**Prkdc, DNA-dependent protein kinase catalytic subunit in Mus musculus [P97313]**

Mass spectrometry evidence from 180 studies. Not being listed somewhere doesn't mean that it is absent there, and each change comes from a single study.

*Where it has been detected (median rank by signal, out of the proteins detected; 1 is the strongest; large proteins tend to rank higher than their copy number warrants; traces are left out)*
MH22a cells: #570 of 6300 (1 study)
Th17 cells: #740 of 6000 (1 study)
lymph node T cells: #870 of 7000 (1 study)
embryo head: #1200 of 7400 (1 study)
pancreatic islets: #1300 of 8500 (2 studies, 580 to 2100)
spermatocytes: #1200 of 7000 (1 study)
small intestine: #1300 of 6900 (1 study)
B16-F10 cells: #1400 of 7400 (1 study)
spermatogonia: #1400 of 5900 (2 studies, 960 to 1800)
cortical GFP-negative cells: #1100 of 3900 (2 studies, 640 to 1700)
activated B cells: #1600 of 7800 (2 studies, 1500 to 1800)
Th2 cells: #1600 of 7200 (2 studies, 1300 to 1900)
muscle stem cells: #1600 of 6900 (1 study)
naive CD8+ T cells: #1400 of 4700 (2 studies, 570 to 2200)
blood myeloid cells: #1600 of 6000 (1 study)
naive CD4+ T cells: #1400 of 4200 (2 studies, 710 to 2200)
embryonic cerebral cortex: #1800 of 6200 (2 studies, 1000 to 2500)
activated CD4+ T cells: #1500 of 4600 (2 studies, 1000 to 2000)
B cells: #1900 of 6800 (2 studies, 200 to 3600)
round spermatids: #1900 of 7000 (1 study)
Hoxb8 progenitor cells: #1800 of 4800 (1 study)
marginal zone B cells: #1900 of 4900 (1 study)
splenic marginal zone B cells: #1900 of 4900 (1 study)
spleen B cells: #2100 of 5900 (2 studies, 1900 to 2300)
AML cells: #2100 of 5600 (1 study)
podocytes: #2400 of 7400 (1 study)
mini-oocytes: #2200 of 6000 (1 study)
neocortex: #2100 of 5100 (1 study)
skeletal muscle: #1900 of 4200 (2 studies, 1400 to 2400)
forebrain: #2600 of 7600 (1 study)
B16 cells: #2300 of 5600 (1 study)
IMG microglial cells: #2700 of 7700 (2 studies, 1700 to 3700)
fetal liver HSPCs: #1900 of 3800 (1 study)
cecum: #2000 of 4200 (1 study)
gastruloids: #2200 of 5000 (1 study)
anterior presomitic mesoderm: #2800 of 7500 (1 study)
blood progenitor cells: #3000 of 8300 (1 study)
somites: #2800 of 7500 (1 study)
head: #2500 of 5800 (1 study)
CD8+ T cells: #2700 of 6600 (9 studies, middle half 2000 to 3500)
cardiac outflow tract: #2600 of 6200 (1 study)
retinal progenitor cells: #2300 of 4700 (1 study)
kidney: #2600 of 5800 (5 studies, 1200 to 3700)
Hepa 1-6 cells: #3000 of 7800 (1 study)
pluripotent stem cells: #2900 of 7000 (1 study)
colon epithelial cells: #2900 of 7300 (2 studies, 2200 to 3700)
embryonic stem cells: #2500 of 5100 (14 studies, middle half 2300 to 2900)
T cells: #2700 of 6100 (3 studies, 1800 to 4600)
NSC-34 cells: #2800 of 6300 (1 study)
cytotoxic T cells: #2900 of 6700 (4 studies, 1700 to 4200)
full-grown oocytes: #2300 of 4200 (1 study)
posterior presomitic mesoderm: #3000 of 7400 (1 study)
liver: #2700 of 5700 (12 studies, middle half 1600 to 3900)
hippocampal CA pyramidal cell layer: #2200 of 3800 (1 study)
Ba/F3 cells: #2600 of 5300 (2 studies, 2400 to 2800)
N9 microglia: #2800 of 6300 (1 study)
embryo: #2700 of 5400 (2 studies, 2400 to 2900)
thymus: #3200 of 7900 (2 studies, 2000 to 4500)
CD4+ T cells: #3100 of 7100 (5 studies, 640 to 4400)
midbrain: #2600 of 5100 (1 study)
bone marrow inflammatory monocytes: #3000 of 6700 (1 study)
induced regulatory T cells: #2300 of 3800 (1 study)
LLC cells: #2700 of 5500 (1 study)
pelvis: #2900 of 6100 (1 study)
stomach: #3300 of 7700 (1 study)
femur: #3000 of 6200 (1 study)
cortical astrocytes: #3100 of 6500 (1 study)
fibroblasts: #3500 of 7900 (1 study)
spleen: #3600 of 8500 (4 studies, 270 to 5100)
mIMCD-3 cells: #2700 of 4700 (1 study)
activated splenocytes: #2800 of 5000 (1 study)
brain: #3200 of 6400 (4 studies, 2100 to 5500)
cerebral cortex: #3100 of 5700 (2 studies, 1100 to 5000)
colon epithelium (Mus musculus with Citrobacter rodentium): #3200 of 6300 (1 study)
heart: #2800 of 4700 (3 studies, 1200 to 3100)
bone marrow pro/pre-B cells: #2700 of 4200 (1 study)
oocytes: #2500 of 3700 (3 studies, 1300 to 2600)
cortical neurons: #2900 of 4900 (3 studies, 2300 to 3700)
ML-1 cells: #3600 of 7100 (1 study)
spinal cord neural stem cells: #3100 of 5400 (1 study)
preCFU-E bone marrow progenitors: #2900 of 4400 (1 study)
subcutaneous adipose tissue: #4000 of 8700 (1 study)
microglia: #3700 of 7000 (5 studies, 2200 to 5600)
bone marrow monocytes: #2800 of 4200 (1 study)
testis: #3600 of 6600 (6 studies, 250 to 5400)
lung tumor: #3300 of 5500 (1 study)
calvaria: #3000 of 4600 (1 study)
forearm bone: #3600 of 6400 (1 study)
MIN6 cells: #4200 of 8300 (1 study)
ovary: #3800 of 6900 (2 studies, 3800 to 3900)
E0771 cells: #3600 of 6000 (1 study)
lung fibroblasts: #3900 of 7100 (1 study)
visceral adipose tissue: #4400 of 8700 (1 study)
spinal cord macrophages: #4300 of 8400 (1 study)
lung: #4300 of 7900 (4 studies, 1900 to 5600)
primary neurons: #4600 of 9200 (1 study)
C2C12 cells: #4100 of 7200 (1 study)
glomeruli: #4800 of 9700 (1 study)
bEnd.3 cells: #3600 of 5600 (1 study)
paw skin: #4200 of 6900 (2 studies, 3400 to 5000)
dorsal root ganglion: #4700 of 8800 (2 studies, 4100 to 5300)
embryonic fibroblasts: #4300 of 7300 (8 studies, middle half 3900 to 4600)
tenocytes: #4100 of 6200 (1 study)
γδT17 cells: #4100 of 6100 (1 study)
astrocytes: #4200 of 6100 (1 study)
hippocampal neurons: #4800 of 8000 (1 study)
brown adipose tissue: #4900 of 7900 (1 study)
thoracic aorta: #5400 of 7900 (1 study)
hepatoma cells: #5800 of 8600 (1 study)

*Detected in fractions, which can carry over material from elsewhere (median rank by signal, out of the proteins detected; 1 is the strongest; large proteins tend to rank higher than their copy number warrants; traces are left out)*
lung, extracellular vesicles: #520 of 3600 (1 study)
prefrontal cortex, synaptic membranes: #500 of 3100 (1 study)
hippocampus, synaptic membranes: #550 of 2900 (1 study)
cerebellum, synaptic membranes: #580 of 3000 (1 study)
striatum, synaptic membranes: #600 of 3000 (1 study)
iKras PDAC cells, RNA-bound proteins (OOPS interface): #570 of 2600 (1 study)
neocortex, 80S ribosomes: #610 of 2200 (1 study)
epiblast stem cells, chromatin: #860 of 4000 (1 study)
early differentiated embryonic stem cells, chromatin: #930 of 4200 (1 study)
embryonic stem cells, nucleus: #1000 of 4200 (1 study)
dermal microvascular endothelial cells, extracellular vesicles: #910 of 3300 (1 study)
pluripotent stem cells, chromatin: #1200 of 5600 (1 study)
embryonic stem cells, chromatin: #1600 of 5700 (2 studies, 1000 to 2200)

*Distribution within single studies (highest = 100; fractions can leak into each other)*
liver 100, kidney 24, brain 14
paw skin 100, dorsal root ganglion 49, dorsal spinal cord 17

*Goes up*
2i + LIF medium vs serum + LIF medium [chromatin purified by SPACE from 46C mouse embryonic stem cells]: 2x (n=2)
mTOR inhibitor (48 h) vs untreated [mouse E14 embryonic stem cells]: 2.1x (n=3)
72 h vs 0 h [mouse embryonic stem cell-derived gastruloids]: 1.5x (n=3)
sepsis-associated acute kidney injury vs sepsis without kidney injury, both 24 h after LPS [kidney of adult male C57BL/6 mice]: 1.9x (n=6)
valinomycin vs vehicle [mouse NIH-3T3 fibroblasts]: quantified only in Valinomycin (n=3)

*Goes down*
anti-CD40 (40 h) vs naive [B cells purified from lymph nodes of adult C57BL/6 mice]: 1.6x (n=3)
Compound 27 Elovl1 inhibitor (5 days) vs vehicle [cytoplasmic fraction of bone marrow cells from INR leukemic mice co-cultured with bone marrow endothelial cells]: 1.8x (n=3)
germ-free vs conventional microbiota [cecum of adult female C57BL/6J mice]: quantified only in Conventional (n=7)
day 3 vs day 0 of reprogramming, CYLD-deficient [mouse embryonic fibroblasts and early iPSC colonies during reprogramming with Yamanaka factors]: 1.5x (n=3)
medium from Atg7 knockout adipocytes vs medium from wild type adipocytes, both on high-fat diet [medium conditioned for 24 h by gonadal white adipose tissue adipocytes from high-fat-diet-fed mice]: 1.8x (n=4)
day 4 neutrophils vs day 0 progenitors, control cells [neutrophils differentiated from mouse Hoxb8 cells for 4 days vs mouse Hoxb8 cell-derived progenitors, before differentiation]: quantified only in d0 control (n=3)
4 weeks vs 1 week of age [kidney of C57BL/6J mice]: 1.6x (n=10)
NPLC0393 vs no NPLC0393, both with CCl4 [liver of male C57BL/6 mice]: 1.3x (n=3)
liver-specific Lonp1 knockout vs wild type [liver of mice]: 1.5x (n=3)
450 mOsm/l medium vs 350 mOsm/l control, both at 37 °C [quiescent primary lung fibroblasts from mice, grown to confluence in culture]: 1.5x (n=2)
32 °C vs 37 °C, both in 350 mOsm/l medium [quiescent primary lung fibroblasts from mice, grown to confluence in culture]: 1.4x (n=2)
IgE and IL-4 vs untreated [cultured primary mouse mast cells]: 1.7x (n=4)
IL-4 and IL-33 vs untreated [cultured primary mouse mast cells]: 1.7x (n=4)
IgE, IL-4 and IL-33 vs untreated [cultured primary mouse mast cells]: 2.1x (n=4)
beta-cell Vps41 knockout vs floxed control [pancreatic islets of female mice]: 1.8x (n=3)
4 weeks vs 1 week of age [spleen of C57BL/6J mice]: 1.5x (n=10)
fluvastatin pre-treatment vs none, both LPS + IL-4 in cholesterol-free medium [splenic B cells from adult C57BL/6J mice]: 2.1x (n=4)

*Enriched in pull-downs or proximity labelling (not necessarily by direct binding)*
anti-beta-catenin pull-down vs IgG control pull-down, in Ikzf1/Ikzf3 knockout cells [BCR-ABL1 transformed mouse pre-B leukemia cells with Ikzf1 and Ikzf3 dual CRISPR knockout, anti-beta-catenin pull-downs vs BCR-ABL1 transformed mouse pre-B leukemia cells with Ikzf1 and Ikzf3 dual CRISPR knockout, anti-IgG control pull-downs]: quantified only in KO beta-catenin IP (n=3)

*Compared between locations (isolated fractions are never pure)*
GFP-positive interneurons vs GFP-negative cells, both from sham mice [Mus musculus]: 3.4x higher (n=6)
GFP-positive interneurons vs GFP-negative cells, both sham [Mus musculus]: 1.5x higher (n=6)
kidney vs brain [Mus musculus]: 1.3x higher (n=2)
liver vs brain [Mus musculus]: 6.9x higher (n=2)

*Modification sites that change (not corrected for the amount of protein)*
S2485 phosphorylation (P97313): JAK2 V617F vs wild-type JAK2, both untreated [mouse Ba/F3 pro-B cells expressing JAK2]: 1.5x higher (n=4)